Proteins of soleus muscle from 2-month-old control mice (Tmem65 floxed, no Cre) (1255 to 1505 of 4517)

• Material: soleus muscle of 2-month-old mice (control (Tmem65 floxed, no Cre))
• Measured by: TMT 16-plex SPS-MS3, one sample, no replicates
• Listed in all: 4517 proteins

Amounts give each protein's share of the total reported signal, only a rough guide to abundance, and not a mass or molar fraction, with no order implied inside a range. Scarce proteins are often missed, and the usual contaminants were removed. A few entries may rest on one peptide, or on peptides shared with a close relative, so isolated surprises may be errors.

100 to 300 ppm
• Ablim3 – Actin-binding LIM protein 3
• Akap1 – A-kinase anchor protein 1, mitochondrial
• Akap12 – A-kinase anchor protein 12
• Ap1g1 – AP-1 complex subunit gamma-1
• Ap2a2 – AP-2 complex subunit alpha-2
• Btf3 – Transcription factor BTF3
• Bzw1 – eIF5-mimic protein 2
• Capza2 – F-actin-capping protein subunit alpha-2
• Cars1 – Cysteine--tRNA ligase, cytoplasmic
• Ckap5 – Cytoskeleton-associated protein 5
• Cmas – N-acylneuraminate cytidylyltransferase
• Col2a1 – Collagen alpha-1(II) chain
• Creld1 – Protein disulfide isomerase Creld1
• Cryz – Quinone oxidoreductase
• Cul1 – Cullin-1
• Cyb5r1 – NADH-cytochrome b5 reductase 1
• Ddah2 – Putative hydrolase DDAH2
• Dnajc7 – DnaJ homolog subfamily C member 7
• Dusp3 – Dual specificity protein phosphatase 3
• Eif3d – Eukaryotic translation initiation factor 3 subunit D
• Eif5b – Eukaryotic translation initiation factor 5B
• Eloc – Elongin-C
• Esyt1 – Extended synaptotagmin-1
• G3bp1 – Ras GTPase-activating protein-binding protein 1
• Ganab – Neutral alpha-glucosidase AB
• Gmps – GMP synthase [glutamine-hydrolyzing]
• Gss – Glutathione synthetase
• Gstp1 – Glutathione S-transferase P 1
• Hnrnpdl – Heterogeneous nuclear ribonucleoprotein D-like
• Homer1 – Homer protein homolog 1
• Hspa4l – Heat shock 70 kDa protein 4L
• Lactb2 – Endoribonuclease LACTB2
• Lancl1 – Glutathione S-transferase LANCL1
• Lnpk – Endoplasmic reticulum junction formation protein lunapark
• Lsm7 – U6 snRNA-associated Sm-like protein LSm7
• Map2k4 – Dual specificity mitogen-activated protein kinase kinase 4
• Mepce – 7SK snRNA methylphosphate capping enzyme
• Mtch2 – Mitochondrial carrier homolog 2
• Myl10 – Myosin regulatory light chain 10
• Ndufs5 – NADH dehydrogenase [ubiquinone] iron-sulfur protein 5
• Nefl – Neurofilament light polypeptide
• Nploc4 – Nuclear protein localization protein 4 homolog
• Parp1 – Poly [ADP-ribose] polymerase 1
• Pfdn6 – Prefoldin subunit 6
• Pgam1 – Phosphoglycerate mutase 1
• Ppm1a – Protein phosphatase 1A
• Ppp2ca – Serine/threonine-protein phosphatase 2A catalytic subunit alpha isoform
• Prxl2a – Peroxiredoxin-like 2A
• Ptges3 – Prostaglandin E synthase 3
• Rab12 – Ras-related protein Rab-12
• Rabl3 – Rab-like protein 3
• Rpl15 – Large ribosomal subunit protein eL15
• Rtn3 – Reticulon-3
• Sacs – Sacsin
• Serpina1b – Alpha-1-antitrypsin 1-2
• Sgcd – Delta-sarcoglycan
• Snrnp200 – U5 small nuclear ribonucleoprotein 200 kDa helicase
• Snrpg – Small nuclear ribonucleoprotein G
• Sntn – Sentan
• Snx25 – Sorting nexin-25
• Stx19 – Syntaxin-19
• Timm21 – Mitochondrial import inner membrane translocase subunit Tim21
• Tomm20 – Mitochondrial import receptor subunit TOM20 homolog
• Trim54 – Tripartite motif-containing protein 54
• Ube2g1 – Ubiquitin-conjugating enzyme E2 G1
• Vwf – von Willebrand factor
• Ywhaq – 14-3-3 protein theta

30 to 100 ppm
• Aarsd1 – Alanyl-tRNA editing protein Aarsd1
• Abhd16a – Phosphatidylserine lipase ABHD16A
• Acy1 – Aminoacylase-1
• Adamtsl4 – ADAMTS-like protein 4
• Adhfe1 – Hydroxyacid-oxoacid transhydrogenase, mitochondrial
• Adrm1 – Proteasomal ubiquitin receptor ADRM1
• Agfg1 – Arf-GAP domain and FG repeat-containing protein 1
• Agpat1 – 1-acyl-sn-glycerol-3-phosphate acyltransferase alpha
• Akr1e2 – 1,5-anhydro-D-fructose reductase
• Ap2b1 – AP-2 complex subunit beta
• Apex1 – DNA repair nuclease/redox regulator APEX1
• Apoo – MICOS complex subunit Mic26
• Arhgef16 – Rho guanine nucleotide exchange factor 16
• Arih1 – E3 ubiquitin-protein ligase ARIH1
• Arl8b – ADP-ribosylation factor-like protein 8B
• Arpc3 – Actin-related protein 2/3 complex subunit 3
• Arpp19 – cAMP-regulated phosphoprotein 19
• Asph – Aspartyl/asparaginyl beta-hydroxylase
• Atp6v1b2 – V-type proton ATPase subunit B, brain isoform
• Bcap29 – B-cell receptor-associated protein 29
• Ca1 – Carbonic anhydrase 1
• Cacybp – Calcyclin-binding protein
• Camk2d – Calcium/calmodulin-dependent protein kinase type II subunit delta
• Ccar1 – Cell division cycle and apoptosis regulator protein 1
• Cd151 – CD151 antigen
• Cdc37 – Hsp90 co-chaperone Cdc37
• Cenpv – Centromere protein V
• Chad – Chondroadherin
• Clint1 – Clathrin interactor 1
• Clpx – ATP-dependent clpX-like chaperone, mitochondrial
• Cmpk1 – UMP-CMP kinase
• Cnp – 2',3'-cyclic-nucleotide 3'-phosphodiesterase
• Coa7 – Cytochrome c oxidase assembly factor 7
• Col14a1 – Collagen alpha-1(XIV) chain
• Coro1b – Coronin-1B
• Cox7a2 – Cytochrome c oxidase subunit 7A2, mitochondrial
• Cpped1 – Serine/threonine-protein phosphatase CPPED1
• Cpsf2 – Cleavage and polyadenylation specificity factor subunit 2
• Crk – Adapter molecule crk
• Cstb – Cystatin-B
• Cutc – Copper homeostasis protein cutC homolog
• Czib – CXXC motif containing zinc binding protein
• Dap – Death-associated protein 1
• Dctn3 – Dynactin subunit 3
• Ddx6 – Probable ATP-dependent RNA helicase DDX6
• Dop1b – Protein DOP1B
• Dync2h1 – Cytoplasmic dynein 2 heavy chain 1
• Efemp1 – EGF-containing fibulin-like extracellular matrix protein 1
• Eif3f – Eukaryotic translation initiation factor 3 subunit F
• Eif3g – Eukaryotic translation initiation factor 3 subunit G
• Eif4g2 – Eukaryotic translation initiation factor 4 gamma 2
• Eml2 – Echinoderm microtubule-associated protein-like 2
• Esyt3 – Extended synaptotagmin-3
• Etfrf1 – Electron transfer flavoprotein regulatory factor 1
• Ethe1 – Persulfide dioxygenase ETHE1, mitochondrial
• Farsa – Phenylalanine--tRNA ligase alpha subunit
• Fetub – Fetuin-B
• Fkbp4 – Peptidyl-prolyl cis-trans isomerase FKBP4
• Flt1 – Vascular endothelial growth factor receptor 1
• Fmnl2 – Formin-like protein 2
• Fscn1 – Fascin
• Fv1 – Friend virus susceptibility protein 1
• Gcdh – Glutaryl-CoA dehydrogenase, mitochondrial
• Ggt7 – Glutathione hydrolase 7
• Glrx – Glutaredoxin-1
• Glul – Glutamine synthetase
• Gpihbp1 – Glycosylphosphatidylinositol-anchored high density lipoprotein-binding protein 1
• Gpr4 – G-protein coupled receptor 4
• Gpx1 – Glutathione peroxidase 1
• Greb1 – Protein GREB1
• Gsk3b – Glycogen synthase kinase-3 beta
• Gstm7 – Glutathione S-transferase Mu 7
• H1-1 – Histone H1.1
• Hmgcl – Hydroxymethylglutaryl-CoA lyase, mitochondrial
• Hmgn5 – High mobility group nucleosome-binding domain-containing protein 5
• Hsd17b8 – (3R)-3-hydroxyacyl-CoA dehydrogenase
• Impa2 – Inositol monophosphatase 2
• Insig2 – Insulin-induced gene 2 protein
• Isoc2a – Isochorismatase domain-containing protein 2A
• Itih4 – Inter alpha-trypsin inhibitor, heavy chain 4
• Itpa – Inosine triphosphate pyrophosphatase
• Katnb1 – Katanin p80 WD40 repeat-containing subunit B1
• Khsrp – Far upstream element-binding protein 2
• Kif26a – Kinesin-like protein KIF26A
• Klhl31 – Kelch-like protein 31
• Lactb – Serine beta-lactamase-like protein LACTB, mitochondrial
• Lama5 – Laminin subunit alpha-5
• Lamp1 – Lysosome-associated membrane glycoprotein 1
• Lamp2 – Lysosome-associated membrane glycoprotein 2
• Lig3 – DNA ligase 3
• Lrrc20 – Leucine-rich repeat-containing protein 20
• Lrrc39 – Leucine-rich repeat-containing protein 39
• Map7d1 – MAP7 domain-containing protein 1
• Marcks – Myristoylated alanine-rich C-kinase substrate
• Mas1 – Proto-oncogene Mas
• Mcts1 – Malignant T-cell-amplified sequence 1
• Me1 – NADP-dependent malic enzyme
• Mgll – Monoglyceride lipase
• Mlec – Malectin
• Mob2 – MOB kinase activator 2
• Mov10l1 – RNA helicase Mov10l1
• Mri1 – Methylthioribose-1-phosphate isomerase
• Mrpl38 – Large ribosomal subunit protein mL38
• Mrps10 – Small ribosomal subunit protein uS10m
• Mrps35 – Small ribosomal subunit protein mS35
• Mrps9 – Small ribosomal subunit protein uS9m
• mt-Nd2 – NADH-ubiquinone oxidoreductase chain 2
• Mug1 – Murinoglobulin-1
• Myo9a – Unconventional myosin-IXa
• Ncam1 – Neural cell adhesion molecule 1
• Nceh1 – Neutral cholesterol ester hydrolase 1
• Ndufaf4 – NADH dehydrogenase [ubiquinone] 1 alpha subcomplex assembly factor 4
• Ndufb1 – NADH dehydrogenase [ubiquinone] 1 beta subcomplex subunit 1
• Nfix – Nuclear factor 1 X-type
• Nlrx1 – NLR family member X1
• Nme1 – Nucleoside diphosphate kinase A
• Nomo1 – BOS complex subunit NOMO1
• Nrdc – Nardilysin
• Ociad1 – OCIA domain-containing protein 1
• Ogfr – Opioid growth factor receptor
• Palld – Palladin
• Pank4 – 4'-phosphopantetheine phosphatase
• Pde4dip – Myomegalin
• Pfkfb1 – 6-phosphofructo-2-kinase/fructose-2,6-bisphosphatase 1
• Phkg1 – Phosphorylase b kinase gamma catalytic chain, skeletal muscle/heart isoform
• Phospho1 – Phosphoethanolamine/phosphocholine phosphatase
• Phyh – Phytanoyl-CoA dioxygenase, peroxisomal
• Pik3cb – Phosphatidylinositol 4,5-bisphosphate 3-kinase catalytic subunit beta isoform
• Pitpnb – Phosphatidylinositol transfer protein beta isoform
• Pnp – Purine nucleoside phosphorylase
• Ppp6r3 – Serine/threonine-protein phosphatase 6 regulatory subunit 3
• Prkcq – Protein kinase C theta type
• Prkcsh – Glucosidase 2 subunit beta
• Prpf19 – Pre-mRNA-processing factor 19
• Prrc2c – Protein PRRC2C
• Psap – Prosaposin
• Psmb3 – Proteasome subunit beta type-3
• Psmd5 – 26S proteasome non-ATPase regulatory subunit 5
• Pter – N-acetyltaurine hydrolase
• Ptms – Parathymosin
• Rab21 – Ras-related protein Rab-21
• Rab2a – Ras-related protein Rab-2A
• Ranbp2 – E3 SUMO-protein ligase RanBP2
• Rer1 – Protein RER1
• Rev3l – DNA polymerase zeta catalytic subunit
• Rps21 – Small ribosomal subunit protein eS21
• Rras2 – Ras-related protein R-Ras2
• Safb – Scaffold attachment factor B1
• Sec22b – Vesicle-trafficking protein SEC22b
• Septin4 – Septin-4
• Septin9 – Septin-9
• Smc1a – Structural maintenance of chromosomes protein 1A
• Snd1 – Staphylococcal nuclease domain-containing protein 1
• Snrpd2 – Small nuclear ribonucleoprotein Sm D2
• Sntb2 – Beta-2-syntrophin
• Snx12 – Sorting nexin-12
• Snx5 – Sorting nexin-5
• Sorbs2 – Sorbin and SH3 domain-containing protein 2
• Srp68 – Signal recognition particle subunit SRP68
• Srsf7 – Serine/arginine-rich splicing factor 7
• Stat5b – Signal transducer and activator of transcription 5B
• Stt3a – Dolichyl-diphosphooligosaccharide--protein glycosyltransferase subunit STT3A
• Sypl2 – Synaptophysin-like protein 2
• Tars3 – Threonine--tRNA ligase 2, cytoplasmic
• Tceal5 – Transcription elongation factor A protein-like 5
• Timm10 – Mitochondrial import inner membrane translocase subunit Tim10
• Timm50 – Mitochondrial import inner membrane translocase subunit TIM50
• Tiprl – TIP41-like protein
• Tmem201 – Transmembrane protein 201
• Tom1 – Target of Myb1 membrane trafficking protein
• Tpd52l2 – Tumor protein D54
• Tppp – Tubulin polymerization-promoting protein
• Trim28 – Transcription intermediary factor 1-beta
• Txndc12 – Thioredoxin domain-containing protein 12
• Txndc5 – Thioredoxin domain-containing protein 5
• Uba2 – SUMO-activating enzyme subunit 2
• Ube3a – Ubiquitin-protein ligase E3A
• Ufc1 – Ubiquitin-fold modifier-conjugating enzyme 1
• Vbp1 – Prefoldin subunit 3
• Vps26a – Vacuolar protein sorting-associated protein 26A
• Vps29 – Vacuolar protein sorting-associated protein 29
• Wrn – Bifunctional 3'-5' exonuclease/ATP-dependent helicase WRN
• Zeb2 – Zinc finger E-box-binding homeobox 2
• Znf804a – Zinc finger protein 804A